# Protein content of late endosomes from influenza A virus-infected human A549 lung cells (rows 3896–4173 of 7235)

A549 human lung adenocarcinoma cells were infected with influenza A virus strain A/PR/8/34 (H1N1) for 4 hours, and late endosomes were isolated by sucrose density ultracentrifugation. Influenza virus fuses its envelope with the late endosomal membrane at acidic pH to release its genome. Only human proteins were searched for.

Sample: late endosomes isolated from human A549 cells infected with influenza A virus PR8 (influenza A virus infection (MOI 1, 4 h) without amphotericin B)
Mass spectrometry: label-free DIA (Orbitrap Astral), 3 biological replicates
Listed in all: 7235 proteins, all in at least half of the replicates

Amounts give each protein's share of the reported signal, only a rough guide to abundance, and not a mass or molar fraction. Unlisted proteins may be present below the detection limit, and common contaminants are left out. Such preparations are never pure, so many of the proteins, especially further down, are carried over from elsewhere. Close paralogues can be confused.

3896. POMGNT2 – Protein O-linked-mannose beta-1,4-N-acetylglucosaminyltransferase 2; 15 ppm, known location: endoplasmic reticulum
3897. MRPL49 – Large ribosomal subunit protein mL49; 15 ppm, known location: mitochondrion
3898. UCHL1 – Ubiquitin carboxyl-terminal hydrolase isozyme L1; 15 ppm, known location: cytoplasm and endoplasmic reticulum
3899. CC2D1A – Coiled-coil and C2 domain-containing protein 1A; 15 ppm, known location: cytoplasm and nucleus
3900. LIPH – Lipase member H; 15 ppm, known location: secreted and cell membrane
3901. MMP16 – Matrix metalloproteinase-16; 15 ppm, known location: cell membrane and secreted
3902. IMP3 – U3 small nucleolar ribonucleoprotein protein IMP3; 15 ppm, known location: nucleus and nucleolus
3903. PRC1 – Protein regulator of cytokinesis 1; 15 ppm, known location: nucleus and cytoplasm
3904. LTBP2 – Latent-transforming growth factor beta-binding protein 2; 15 ppm, known location: secreted and extracellular space
3905. TOGARAM2 – TOG array regulator of axonemal microtubules protein 2; 15 ppm
3906. CAMSAP1 – Calmodulin-regulated spectrin-associated protein 1; 15 ppm, known location: cytoplasm and cytoskeleton
3907. UPF2 – Regulator of nonsense transcripts 2; 15 ppm, known location: cytoplasm and perinuclear region
3908. HSD17B8 – (3R)-3-hydroxyacyl-CoA dehydrogenase; 15 ppm, known location: mitochondrion
3909. SDF2 – Stromal cell-derived factor 2; 15 ppm, known location: secreted
3910. ARIH1 – E3 ubiquitin-protein ligase ARIH1; 15 ppm, known location: cytoplasm and nucleus
3911. ARMC10 – Armadillo repeat-containing protein 10; 15 ppm, known location: endoplasmic reticulum and mitochondrion
3912. FAM219B – Protein FAM219B; 15 ppm
3913. AKT2 – RAC-beta serine/threonine-protein kinase; 15 ppm, known location: cytoplasm and nucleus
3914. SUGP1 – SURP and G-patch domain-containing protein 1; 15 ppm, known location: nucleus
3915. HINT1 – Adenosine 5'-monophosphoramidase HINT1; 15 ppm, known location: cytoplasm and nucleus
3916. GDAP1 – Ganglioside-induced differentiation-associated protein 1; 15 ppm, known location: mitochondrion and cytoplasm
3917. CEP290 – Centrosomal protein of 290 kDa; 15 ppm, known location: cytoplasm and cytoskeleton
3918. ITSN1 – Intersectin-1; 15 ppm, known location: endomembrane system and synapse
3919. TK2 – Thymidine kinase 2, mitochondrial; 15 ppm, known location: mitochondrion
3920. MARCHF6 – E3 ubiquitin-protein ligase MARCHF6; 14 ppm, known location: endoplasmic reticulum
3921. DIAPH2 – Protein diaphanous homolog 2; 14 ppm, known location: cytoplasm and cytosol
3922. ANP32E – Acidic leucine-rich nuclear phosphoprotein 32 family member E; 14 ppm, known location: cytoplasm and nucleus
3923. NIBAN1 – Protein Niban 1; 14 ppm, known location: cytoplasm and membrane
3924. STAMBPL1 – AMSH-like protease; 14 ppm
3925. LUC7L3 – Luc7-like protein 3; 14 ppm, known location: nucleus
3926. PRKCE – Protein kinase C epsilon type; 14 ppm, known location: cytoplasm and cytoskeleton
3927. PGP – Glycerol-3-phosphate phosphatase; 14 ppm
3928. TRAPPC11 – Trafficking protein particle complex subunit 11; 14 ppm, known location: Golgi
3929. EXOC1 – Exocyst complex component 1; 14 ppm, known location: midbody and midbody ring
3930. TRIM56 – E3 ubiquitin-protein ligase TRIM56; 14 ppm, known location: cytoplasm
3931. STRN4 – Striatin-4; 14 ppm, known location: cytoplasm
3932. DENND4C – DENN domain-containing protein 4C; 14 ppm, known location: cytoplasmic vesicle membrane and cell membrane
3933. UCHL3 – Ubiquitin carboxyl-terminal hydrolase isozyme L3; 14 ppm, known location: cytoplasm
3934. URI1 – Unconventional prefoldin RPB5 interactor 1; 14 ppm, known location: nucleus and cytoplasm
3935. PRKD1 – Serine/threonine-protein kinase D1; 14 ppm, known location: cytoplasm and cell membrane
3936. LIFR – Leukemia inhibitory factor receptor; 14 ppm, known location: cell membrane and secreted
3937. PPCDC – Phosphopantothenoylcysteine decarboxylase; 14 ppm
3938. CHD1L – Chromodomain-helicase-DNA-binding protein 1-like; 14 ppm, known location: nucleus and chromosome
3939. ARSG – Arylsulfatase G; 14 ppm, known location: lysosome
3940. ANKRD52 – Serine/threonine-protein phosphatase 6 regulatory ankyrin repeat subunit C; 14 ppm
3941. MYRF – Myelin regulatory factor; 14 ppm, known location: endoplasmic reticulum and nucleus
3942. GRK6 – G protein-coupled receptor kinase 6; 14 ppm, known location: membrane
3943. CACNG6 – Voltage-dependent calcium channel gamma-6 subunit; 14 ppm, known location: cell membrane
3944. COX5A – Cytochrome c oxidase subunit 5A, mitochondrial; 14 ppm, known location: mitochondrion
3945. MRPL4 – Large ribosomal subunit protein uL4m; 14 ppm, known location: mitochondrion
3946. GPD1L – Glycerol-3-phosphate dehydrogenase 1-like protein; 14 ppm, known location: cytoplasm
3947. MPI – Mannose-6-phosphate isomerase; 14 ppm, known location: cytoplasm
3948. RTN2 – Reticulon-2; 14 ppm, known location: endoplasmic reticulum and sarcoplasmic reticulum membrane
3949. NEU3 – Sialidase-3; 14 ppm, known location: cell membrane and membrane
3950. IRF2BP1 – Interferon regulatory factor 2-binding protein 1; 14 ppm, known location: nucleus
3951. RFC1 – Replication factor C subunit 1; 14 ppm, known location: nucleus
3952. KIF23 – Kinesin-like protein KIF23; 14 ppm, known location: nucleus and cytoplasm
3953. ZDHHC7 – Palmitoyltransferase ZDHHC7; 14 ppm, known location: Golgi
3954. DCAF7 – DDB1- and CUL4-associated factor 7; 14 ppm, known location: cytoplasm and nucleus
3955. DHPS – Deoxyhypusine synthase; 14 ppm
3956. PDCD6 – Programmed cell death protein 6; 14 ppm, known location: endoplasmic reticulum and cytoplasmic vesicle
3957. COL7A1 – Collagen alpha-1(VII) chain; 14 ppm, known location: secreted and extracellular space
3958. NEMF – Ribosome quality control complex subunit NEMF; 14 ppm, known location: cytoplasm and cytosol
3959. SEC22A – Vesicle-trafficking protein SEC22a; 14 ppm, known location: endoplasmic reticulum
3960. DNAH2 – Dynein axonemal heavy chain 2; 14 ppm, known location: cytoplasm and cytoskeleton
3961. THOC3 – THO complex subunit 3; 14 ppm, known location: nucleus
3962. SRSF10 – Serine/arginine-rich splicing factor 10; 14 ppm, known location: nucleus and cytoplasm
3963. PPP1R18 – Phostensin; 14 ppm, known location: cytoplasm and cytoskeleton
3964. ZDHHC2 – Palmitoyltransferase ZDHHC2; 14 ppm, known location: postsynaptic density and postsynaptic recycling endosome membrane
3965. PHKA1 – Phosphorylase b kinase regulatory subunit alpha, skeletal muscle isoform; 14 ppm, known location: cell membrane
3966. C9orf72 – Guanine nucleotide exchange factor C9orf72; 14 ppm, known location: cytoplasm and nucleus
3967. ABRAXAS2 – BRISC complex subunit Abraxas 2; 14 ppm, known location: cytoplasm and nucleus
3968. CHEK1 – Serine/threonine-protein kinase Chk1; 14 ppm, known location: nucleus and chromosome
3969. MON1A – Vacuolar fusion protein MON1 homolog A; 14 ppm
3970. METTL26 – Methyltransferase-like 26; 14 ppm
3971. TUBGCP3 – Gamma-tubulin complex component 3; 14 ppm, known location: cytoplasm and cytoskeleton
3972. NT5DC3 – 5'-nucleotidase domain-containing protein 3; 14 ppm
3973. UST – Uronyl 2-sulfotransferase; 14 ppm, known location: Golgi
3974. CUL5 – Cullin-5; 14 ppm, known location: nucleus
3975. SVIL – Supervillin; 14 ppm, known location: cell membrane and cytoplasm
3976. ITPRID2 – Protein ITPRID2; 14 ppm, known location: cytoplasm
3977. MFHAS1 – Malignant fibrous histiocytoma-amplified sequence 1; 14 ppm, known location: cytoplasm
3978. NFS1 – Cysteine desulfurase; 14 ppm, known location: mitochondrion and cytoplasm
3979. FMC1 – Protein FMC1 homolog; 14 ppm, known location: mitochondrion
3980. NDUFAB1 – Acyl carrier protein, mitochondrial; 14 ppm, known location: mitochondrion
3981. B4E162 – 6-phosphofructokinase type A; 14 ppm
3982. PSME3IP1 – PSME3-interacting protein; 14 ppm, known location: nucleus
3983. ZC3H12C – Probable ribonuclease ZC3H12C; 14 ppm
3984. PIBF1 – Progesterone-induced-blocking factor 1; 14 ppm, known location: cytoplasm and cytoskeleton
3985. PTK2B – Protein-tyrosine kinase 2-beta; 14 ppm, known location: cytoplasm and perinuclear region
3986. KIFAP3 – Kinesin-associated protein 3; 14 ppm
3987. RMDN3 – Regulator of microtubule dynamics protein 3; 14 ppm, known location: mitochondrion and cytoplasm
3988. GGA2 – ADP-ribosylation factor-binding protein GGA2; 14 ppm, known location: Golgi and endosome membrane
3989. DCAF11 – DDB1- and CUL4-associated factor 11; 14 ppm
3990. FNIP1 – Folliculin-interacting protein 1; 14 ppm, known location: lysosome and cytoplasm
3991. MTMR3 – Phosphatidylinositol-3,5-bisphosphate 3-phosphatase MTMR3; 14 ppm, known location: cytoplasm and cytosol
3992. TMF1 – TATA element modulatory factor; 14 ppm, known location: cytoplasm and nucleus
3993. CRAT – Carnitine O-acetyltransferase; 14 ppm, known location: endoplasmic reticulum and peroxisome
3994. PFKFB3 – 6-phosphofructo-2-kinase/fructose-2,6-bisphosphatase 3; 14 ppm
3995. NDUFA12 – NADH dehydrogenase [ubiquinone] 1 alpha subcomplex subunit 12; 14 ppm, known location: mitochondrion
3996. EDA2R – Tumor necrosis factor receptor superfamily member 27; 14 ppm, known location: membrane
3997. ITGB2 – Integrin beta-2; 14 ppm, known location: cell membrane and membrane raft
3998. PKN1 – Serine/threonine-protein kinase N1; 14 ppm, known location: cytoplasm and nucleus
3999. UTP4 – U3 small nucleolar RNA-associated protein 4 homolog; 14 ppm, known location: nucleus and nucleolus
4000. TUFT1 – Tuftelin; 14 ppm, known location: secreted
4001. GNL3 – Guanine nucleotide-binding protein-like 3; 14 ppm, known location: nucleus and nucleolus
4002. OPA1 – Dynamin-like GTPase OPA1, mitochondrial; 14 ppm, known location: mitochondrion
4003. RBM42 – RNA-binding protein 42; 14 ppm, known location: nucleus and cytoplasm
4004. PPA2 – Inorganic pyrophosphatase 2, mitochondrial; 14 ppm, known location: mitochondrion
4005. SUB1 – Activated RNA polymerase II transcriptional coactivator p15; 14 ppm, known location: nucleus
4006. CEP43 – Centrosomal protein 43; 14 ppm, known location: cytoplasm and cytoskeleton
4007. PIGO – GPI ethanolamine phosphate transferase 3, catalytic subunit; 14 ppm, known location: endoplasmic reticulum
4008. NHLRC2 – NHL repeat-containing protein 2; 14 ppm, known location: cytoplasm and cytosol
4009. HPS3 – BLOC-2 complex member HPS3; 14 ppm, known location: cytoplasm and cytosol
4010. OAT – Ornithine aminotransferase, mitochondrial; 14 ppm, known location: mitochondrion
4011. HMG20A – High mobility group protein 20A; 14 ppm, known location: nucleus
4012. CASP8 – Caspase-8; 14 ppm, known location: cytoplasm and nucleus
4013. RSU1 – Ras suppressor protein 1; 14 ppm
4014. SLC16A13 – Monocarboxylate transporter 13; 14 ppm, known location: Golgi and cell membrane
4015. GDPD1 – Lysophospholipase D GDPD1; 14 ppm, known location: cytoplasm and membrane
4016. PMPCA – Mitochondrial-processing peptidase subunit alpha; 14 ppm, known location: mitochondrion
4017. ARL2BP – ADP-ribosylation factor-like protein 2-binding protein; 14 ppm, known location: cytoplasm and mitochondrion
4018. TTF2 – Transcription termination factor 2; 14 ppm, known location: cytoplasm and nucleus
4019. CNOT9 – CCR4-NOT transcription complex subunit 9; 14 ppm, known location: nucleus and cytoplasm
4020. NTN4 – Netrin-4; 14 ppm, known location: secreted and extracellular space
4021. IL10RB – Interleukin-10 receptor subunit beta; 14 ppm, known location: membrane
4022. PXK – PX domain-containing protein kinase-like protein; 14 ppm, known location: cytoplasm and cell membrane
4023. LACTB2 – Endoribonuclease LACTB2; 14 ppm, known location: mitochondrion
4024. MRPL50 – Large ribosomal subunit protein mL50; 14 ppm, known location: mitochondrion
4025. NDUFA5 – NADH dehydrogenase [ubiquinone] 1 alpha subcomplex subunit 5; 14 ppm, known location: mitochondrion
4026. NPEPL1 – Probable aminopeptidase NPEPL1; 14 ppm
4027. ENTPD4 – Ectonucleoside triphosphate diphosphohydrolase 4; 14 ppm, known location: cytoplasmic vesicle and autophagosome membrane
4028. PHLDA3 – Pleckstrin homology-like domain family A member 3; 14 ppm, known location: cytoplasm and membrane
4029. NDRG1 – Protein NDRG1; 14 ppm, known location: cytoplasm and cytosol
4030. NEDD9 – Enhancer of filamentation 1; 14 ppm, known location: cytoplasm and cell cortex
4031. TSC2 – Tuberin; 14 ppm, known location: lysosome and cytoplasm
4032. HIP1R – Huntingtin-interacting protein 1-related protein; 14 ppm, known location: cytoplasm and perinuclear region
4033. GPR137 – Integral membrane protein GPR137; 14 ppm, known location: lysosome
4034. LENG9 – Leukocyte receptor cluster member 9; 14 ppm
4035. FXR2 – RNA-binding protein FXR2; 14 ppm, known location: cytoplasm and cytoplasmic ribonucleoprotein granule
4036. SMARCC2 – SWI/SNF complex subunit SMARCC2; 14 ppm, known location: nucleus
4037. GRB10 – Growth factor receptor-bound protein 10; 14 ppm, known location: cytoplasm
4038. PADI2 – Protein-arginine deiminase type-2; 14 ppm, known location: cytoplasm
4039. HDGFL2 – Hepatoma-derived growth factor-related protein 2; 14 ppm, known location: nucleus and cytoplasm
4040. CELSR3 – Cadherin EGF LAG seven-pass G-type receptor 3; 14 ppm, known location: cell membrane
4041. TRIM21 – E3 ubiquitin-protein ligase TRIM21; 14 ppm, known location: cytoplasm and cytoplasmic vesicle
4042. ERI1 – 3'-5' exoribonuclease 1; 14 ppm, known location: cytoplasm and nucleus
4043. CASP7 – Caspase-7; 14 ppm, known location: cytoplasm and cytosol
4044. ROGDI – Protein rogdi homolog; 14 ppm, known location: nucleus and presynapse
4045. AIMP2 – Aminoacyl tRNA synthase complex-interacting multifunctional protein 2; 14 ppm, known location: cytoplasm and cytosol
4046. UBTD2 – Ubiquitin domain-containing protein 2; 14 ppm, known location: cytoplasm
4047. PHLDA2 – Pleckstrin homology-like domain family A member 2; 14 ppm, known location: cytoplasm and membrane
4048. EPN1 – Epsin-1; 14 ppm, known location: cytoplasm and cell membrane
4049. PCK2 – Phosphoenolpyruvate carboxykinase [GTP], mitochondrial; 14 ppm, known location: mitochondrion
4050. RHOU – Rho-related GTP-binding protein RhoU; 14 ppm, known location: cell membrane and Golgi
4051. HTT – Huntingtin; 14 ppm, known location: cytoplasm and nucleus
4052. FECH – Ferrochelatase, mitochondrial; 14 ppm, known location: mitochondrion
4053. THADA – tRNA (32-2'-O)-methyltransferase regulator THADA; 14 ppm
4054. GNG2 – Guanine nucleotide-binding protein G(I)/G(S)/G(O) subunit gamma-2; 14 ppm, known location: cell membrane
4055. THSD7A – Thrombospondin type-1 domain-containing protein 7A; 14 ppm, known location: cell membrane and cell projection
4056. UTP18 – U3 small nucleolar RNA-associated protein 18 homolog; 13 ppm, known location: nucleus and nucleolus
4057. RNF217 – E3 ubiquitin-protein ligase RNF217; 13 ppm, known location: membrane and cytoplasm
4058. ASDURF – ASNSD1 upstream open reading frame protein; 13 ppm, known location: cytoplasm
4059. SLC25A22 – Mitochondrial glutamate carrier 1; 13 ppm, known location: mitochondrion
4060. NIT1 – Deaminated glutathione amidase; 13 ppm, known location: mitochondrion and cytoplasm
4061. FKBP5 – Peptidyl-prolyl cis-trans isomerase FKBP5; 13 ppm, known location: cytoplasm and nucleus
4062. WDR44 – WD repeat-containing protein 44; 13 ppm, known location: cytoplasm and cytosol
4063. CLPB – Mitochondrial disaggregase; 13 ppm, known location: mitochondrion
4064. PPP2R5A – Serine/threonine-protein phosphatase 2A 56 kDa regulatory subunit alpha isoform; 13 ppm, known location: cytoplasm and nucleus
4065. SLC4A11 – Solute carrier family 4 member 11; 13 ppm, known location: cell membrane and basolateral cell membrane
4066. RRM2 – Ribonucleoside-diphosphate reductase subunit M2; 13 ppm, known location: cytoplasm and nucleus
4067. OSBPL3 – Oxysterol-binding protein-related protein 3; 13 ppm, known location: endoplasmic reticulum and cytoplasm
4068. ADGRF4 – Adhesion G protein-coupled receptor F4; 13 ppm, known location: membrane
4069. EDC4 – Enhancer of mRNA-decapping protein 4; 13 ppm, known location: cytoplasm and p-body
4070. MYLK – Myosin light chain kinase, smooth muscle; 13 ppm, known location: cytoplasm and cell projection
4071. MTHFSD – Methenyltetrahydrofolate synthetase domain containing; 13 ppm
4072. B2RCC7 – cDNA, FLJ95989, highly similar to Homo sapiens six transmembrane epithelial antigen of the prostate 2 (STEAP2), mRNA; 13 ppm
4073. FRMD6 – FERM domain-containing protein 6; 13 ppm, known location: cytoplasm and cell membrane
4074. GNG12 – Guanine nucleotide-binding protein G(I)/G(S)/G(O) subunit gamma-12; 13 ppm, known location: cell membrane
4075. B2RCM3 – Calpain-2 catalytic subunit; 13 ppm
4076. ELAC2 – Zinc phosphodiesterase ELAC protein 2; 13 ppm, known location: mitochondrion and nucleus
4077. UBLCP1 – Ubiquitin-like domain-containing CTD phosphatase 1; 13 ppm, known location: nucleus
4078. CIAO1 – Probable cytosolic iron-sulfur protein assembly protein CIAO1; 13 ppm, known location: cytoplasm
4079. DDX24 – ATP-dependent RNA helicase DDX24; 13 ppm, known location: cytoplasm and nucleus
4080. C8orf33 – UPF0488 protein C8orf33; 13 ppm
4081. ADGRL3 – Adhesion G protein-coupled receptor L3; 13 ppm, known location: cell membrane and postsynaptic cell membrane
4082. CDC26 – Anaphase-promoting complex subunit CDC26; 13 ppm, known location: nucleus
4083. MED13L – Mediator of RNA polymerase II transcription subunit 13-like; 13 ppm, known location: nucleus
4084. NDUFS2 – NADH dehydrogenase [ubiquinone] iron-sulfur protein 2, mitochondrial; 13 ppm, known location: mitochondrion
4085. G3BP2 – Ras GTPase-activating protein-binding protein 2; 13 ppm, known location: cytoplasm and stress granule
4086. SUCLA2 – Succinate--CoA ligase [ADP-forming] subunit beta, mitochondrial; 13 ppm, known location: mitochondrion
4087. SEC23B – Protein transport protein Sec23B; 13 ppm, known location: cytoplasmic vesicle and copii-coated vesicle membrane
4088. TCAF1 – TRPM8 channel-associated factor 1; 13 ppm, known location: cell membrane
4089. TMCC1 – Transmembrane and coiled-coil domains protein 1; 13 ppm, known location: endoplasmic reticulum
4090. RBM22 – Pre-mRNA-splicing factor RBM22; 13 ppm, known location: nucleus and cytoplasm
4091. CBLB – E3 ubiquitin-protein ligase CBL-B; 13 ppm, known location: cytoplasm
4092. IDH3B – Isocitrate dehydrogenase [NAD] subunit beta, mitochondrial; 13 ppm, known location: mitochondrion
4093. SCAMP5 – Secretory carrier-associated membrane protein 5; 13 ppm, known location: cell membrane and Golgi
4094. RBM17 – Splicing factor 45; 13 ppm, known location: nucleus
4095. NECAP1 – Adaptin ear-binding coat-associated protein 1; 13 ppm, known location: cytoplasmic vesicle and clathrin-coated vesicle membrane
4096. FN3KRP – Ketosamine-3-kinase; 13 ppm
4097. TRMT5 – tRNA (guanine(37)-N(1))-methyltransferase; 13 ppm, known location: mitochondrion and nucleus
4098. ERN1 – Serine/threonine-protein kinase/endoribonuclease IRE1; 13 ppm, known location: endoplasmic reticulum
4099. SHOC2 – Leucine-rich repeat protein SHOC-2; 13 ppm, known location: cytoplasm and nucleus
4100. GRIPAP1 – GRIP1-associated protein 1; 13 ppm, known location: early endosome membrane and recycling endosome membrane
4101. TCTN2 – Tectonic-2; 13 ppm, known location: membrane and cytoplasm
4102. XPO5 – Exportin-5; 13 ppm, known location: nucleus and cytoplasm
4103. KRTCAP2 – Dolichyl-diphosphooligosaccharide--protein glycosyltransferase subunit KCP2; 13 ppm, known location: endoplasmic reticulum
4104. NDUFB4 – NADH dehydrogenase [ubiquinone] 1 beta subcomplex subunit 4; 13 ppm, known location: mitochondrion
4105. ENY2 – Transcription and mRNA export factor ENY2; 13 ppm, known location: nucleus and nucleoplasm
4106. VIPAS39 – Spermatogenesis-defective protein 39 homolog; 13 ppm, known location: cytoplasm and cytoplasmic vesicle
4107. MANEA – Glycoprotein endo-alpha-1,2-mannosidase; 13 ppm, known location: Golgi
4108. SMG8 – Nonsense-mediated mRNA decay factor SMG8; 13 ppm
4109. SIN3A – Paired amphipathic helix protein Sin3a; 13 ppm, known location: nucleus and nucleolus
4110. SF1 – Splicing factor 1; 13 ppm, known location: nucleus
4111. SUZ12 – Polycomb protein SUZ12; 13 ppm, known location: nucleus
4112. CIAO2A – Cytosolic iron-sulfur assembly component 2A; 13 ppm, known location: cytoplasm
4113. PRICKLE3 – Prickle planar cell polarity protein 3; 13 ppm, known location: cytoplasm and cell membrane
4114. OPTN – Optineurin; 13 ppm, known location: cytoplasm and perinuclear region
4115. GMEB2 – Glucocorticoid modulatory element-binding protein 2; 13 ppm, known location: nucleus and cytoplasm
4116. ECHDC1 – Ethylmalonyl-CoA decarboxylase; 13 ppm, known location: cytoplasm and cytosol
4117. GABRA5 – Gamma-aminobutyric acid receptor subunit alpha-5; 13 ppm, known location: postsynaptic cell membrane and cell membrane
4118. PGS1 – CDP-diacylglycerol--glycerol-3-phosphate 3-phosphatidyltransferase, mitochondrial; 13 ppm, known location: mitochondrion
4119. MRAS – Ras-related protein M-Ras; 13 ppm, known location: cell membrane
4120. SPPL3 – Signal peptide peptidase-like 3; 13 ppm, known location: endoplasmic reticulum and Golgi
4121. ORM1 – Alpha-1-acid glycoprotein 1; 13 ppm, known location: secreted
4122. YLPM1 – YLP motif-containing protein 1; 13 ppm, known location: nucleus
4123. GLB1L2 – Beta-galactosidase-1-like protein 2; 13 ppm, known location: secreted
4124. FAF1 – FAS-associated factor 1; 13 ppm, known location: nucleus
4125. VAV3 – Guanine nucleotide exchange factor VAV3; 13 ppm
4126. COIL – Coilin; 13 ppm, known location: nucleus and cajal body
4127. CYP2U1 – Cytochrome P450 2U1; 13 ppm, known location: endoplasmic reticulum and microsome membrane
4128. UBE4B – Ubiquitin conjugation factor E4 B; 13 ppm, known location: cytoplasm and nucleus
4129. CD82 – CD82 antigen; 13 ppm, known location: cell membrane and cytoplasmic vesicle
4130. PPP4C – Serine/threonine-protein phosphatase 4 catalytic subunit; 13 ppm, known location: cytoplasm and nucleus
4131. THOC2 – THO complex subunit 2; 13 ppm, known location: nucleus and cytoplasm
4132. HEATR1 – HEAT repeat-containing protein 1; 13 ppm, known location: nucleus and nucleolus
4133. TAF9 – Transcription initiation factor TFIID subunit 9; 13 ppm, known location: nucleus
4134. TES – Testin; 13 ppm, known location: cytoplasm and cell junction
4135. CD2BP2 – CD2 antigen cytoplasmic tail-binding protein 2; 13 ppm, known location: cytoplasm and nucleus
4136. TACO1 – Translational activator of cytochrome c oxidase 1; 13 ppm, known location: mitochondrion
4137. P4HTM – Transmembrane prolyl 4-hydroxylase; 13 ppm, known location: endoplasmic reticulum
4138. MOV10 – Helicase MOV-10; 13 ppm, known location: cytoplasm and p-body
4139. A0A0Y0BS51 – CUB domain containing protein 1; 13 ppm
4140. ATG2B – Autophagy-related protein 2 homolog B; 13 ppm, known location: preautophagosomal structure membrane and lipid droplet
4141. PPP6R1 – Serine/threonine-protein phosphatase 6 regulatory subunit 1; 13 ppm, known location: cytoplasm
4142. DDHD1 – Phospholipase DDHD1; 13 ppm, known location: cytoplasm
4143. ANKMY2 – Ankyrin repeat and MYND domain-containing protein 2; 13 ppm, known location: cell projection and cilium
4144. SRRT – Serrate RNA effector molecule homolog; 13 ppm, known location: nucleus and nucleoplasm
4145. BRD4 – Bromodomain-containing protein 4; 13 ppm, known location: nucleus and chromosome
4146. ARFIP2 – Arfaptin-2; 13 ppm, known location: Golgi
4147. SYNPO – Synaptopodin; 13 ppm, known location: cytoplasm and cytoskeleton
4148. TEX2 – Testis-expressed protein 2; 13 ppm, known location: endoplasmic reticulum and nucleus
4149. IFNAR1 – Interferon alpha/beta receptor 1; 13 ppm, known location: cell membrane and late endosome
4150. CLCN2 – Chloride channel protein 2; 13 ppm, known location: cell membrane and basolateral cell membrane
4151. CES1 – Liver carboxylesterase 1; 13 ppm, known location: endoplasmic reticulum and cytoplasm
4152. DNAJA3 – DnaJ homolog subfamily A member 3, mitochondrial; 13 ppm, known location: mitochondrion and cytoplasm
4153. TSFM – Elongation factor Ts, mitochondrial; 13 ppm, known location: mitochondrion
4154. FBXL18 – F-box/LRR-repeat protein 18; 13 ppm
4155. CSTF2T – Cleavage stimulation factor subunit 2 tau variant; 13 ppm, known location: nucleus
4156. COQ9 – Ubiquinone biosynthesis protein COQ9, mitochondrial; 13 ppm, known location: mitochondrion
4157. C1orf21 – Uncharacterized protein C1orf21; 13 ppm
4158. PEX6 – Peroxisomal ATPase PEX6; 13 ppm, known location: cytoplasm and cytosol
4159. CSNK1G2 – Casein kinase I isoform gamma-2; 13 ppm, known location: cytoplasm and cell cortex
4160. ZG16B – Pancreatic adenocarcinoma up-regulated factor; 13 ppm, known location: secreted and cytoplasm
4161. OTULINL – Inactive ubiquitin thioesterase OTULINL; 13 ppm, known location: cytoplasm and endoplasmic reticulum
4162. TMEM231 – Transmembrane protein 231; 13 ppm, known location: cell projection and cilium membrane
4163. TCF25 – Ribosome quality control complex subunit TCF25; 13 ppm, known location: nucleus and cytoplasm
4164. NDUFB6 – NADH dehydrogenase [ubiquinone] 1 beta subcomplex subunit 6; 13 ppm, known location: mitochondrion
4165. GALNT4 – Polypeptide N-acetylgalactosaminyltransferase 4; 13 ppm, known location: Golgi
4166. ADK – Adenosine kinase; 13 ppm, known location: nucleus and cytoplasm
4167. TFAM – Transcription factor A, mitochondrial; 13 ppm, known location: mitochondrion
4168. MYO1D – Unconventional myosin-Id; 13 ppm, known location: cytoplasm and perikaryon
4169. LTBP4 – Latent-transforming growth factor beta-binding protein 4; 13 ppm, known location: secreted and extracellular space
4170. TYRO3 – Tyrosine-protein kinase receptor TYRO3; 13 ppm, known location: cell membrane
4171. GAK – Cyclin-G-associated kinase; 13 ppm, known location: cytoplasm and perinuclear region
4172. AFAP1 – Actin filament-associated protein 1; 13 ppm, known location: cytoplasm and cytoskeleton
4173. IL4I1 – L-amino-acid oxidase; 13 ppm, known location: secreted and lysosome